# Srprb (Signal recognition particle receptor subunit beta), Rattus norvegicus

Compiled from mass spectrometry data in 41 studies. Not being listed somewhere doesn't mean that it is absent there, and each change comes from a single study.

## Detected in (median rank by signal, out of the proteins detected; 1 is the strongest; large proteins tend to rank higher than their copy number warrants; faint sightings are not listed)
• biotube graft | no. 480 of 1600 (1 study)
• INS-1E cells | no. 620 of 2500 (1 study)
• PC12 cells | no. 750 of 3600 (1 study)
• heart primordium | no. 1100 of 7200 (1 study)
• primitive heart tube | no. 1100 of 7100 (1 study)
• astrocytes | no. 980 of 3700 (1 study)
• NR8383 macrophages | no. 630 of 1300 (1 study)
• INS-1 cells | no. 1200 of 5000 (1 study)
• cardiomyocytes | no. 1000 of 3500 (2 studies, 760 to 1300)
• cardiac fibroblasts | no. 960 of 2800 (1 study)
• cultured neuronal cells | no. 1500 of 6300 (1 study)
• lung | no. 1700 of 6400 (2 studies, 1500 to 1800)
• testis | no. 1100 of 2900 (2 studies)
• cardiomyocyte-neuron co-culture | no. 1100 of 2500 (1 study)
• INS-1 832/13 cells | no. 1200 of 3200 (1 study)
• C6 cells | no. 800 of 1300 (1 study)
• NR8383 cells | no. 1300 of 3700 (2 studies, 540 to 2100)
• kidney tubules | no. 1700 of 5900 (1 study)
• cortical neurons | no. 1500 of 4700 (1 study)
• primary hepatocytes | no. 1100 of 2200 (1 study)
• spinal cord | no. 1600 of 4900 (3 studies, 1200 to 1900)
• atrial cardiomyocytes | no. 1500 of 4400 (1 study)
• liver | no. 1300 of 2900 (8 studies, middle half 960 to 1600)
• RCS cells | no. 1400 of 3400 (1 study)
• heart | no. 1600 of 4300 (4 studies, 1400 to 3200)
• glomerulus | no. 1900 of 6200 (1 study)
• skeletal muscle | no. 1100 of 1700 (1 study)
• lateral septum | no. 1700 of 3800 (1 study)
• kidney | no. 2000 of 5100 (4 studies, 1600 to 3300)
• heart ventricle | no. 1400 of 2100 (1 study)
• spleen | no. 1500 of 2600 (1 study)
• heart left ventricle | no. 2300 of 3900 (1 study)
• cerebellar white matter | no. 2700 of 4900 (1 study)
• cerebellum molecular layer | no. 2900 of 5100 (1 study)
• brain | no. 3300 of 5700 (2 studies, 2100 to 4500)

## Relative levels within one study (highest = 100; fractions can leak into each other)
• liver 100, testis 57, skeletal muscle 44, heart 29, down to brain 11

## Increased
• angiotumoroid (tumor cells plus microvascular fragments) vs tumor cell spheroid — angiotumoroids of primary rat breast tumor cells co-cultured with adipose-derived microvascular fragments in low-attachment culture vs spheroids of primary rat breast tumor cells grown in low-attachment culture — 1.6x (n=4)
• angiotumoroid (tumor cells plus microvascular fragments) vs microvascular fragment spheroid — angiotumoroids of primary rat breast tumor cells co-cultured with adipose-derived microvascular fragments in low-attachment culture vs spheroids of rat adipose-derived microvascular fragments grown in low-attachment culture — 1.5x (n=4)

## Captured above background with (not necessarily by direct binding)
• UV crosslinking vs no UV, after pacSph labelling — streptavidin pull-downs of pacSph-labelled sphingolipid-protein complexes from Sgpl1-knockout rat Ins1E cells — 6.3x (n=4, technical repeats)

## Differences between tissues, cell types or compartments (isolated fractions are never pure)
• cardiac fibroblasts vs cardiomyocytes — Rattus norvegicus — 1.6x lower (n=3)
• liver vs brain — Rattus norvegicus — 8.2x higher (n=8, technical repeats)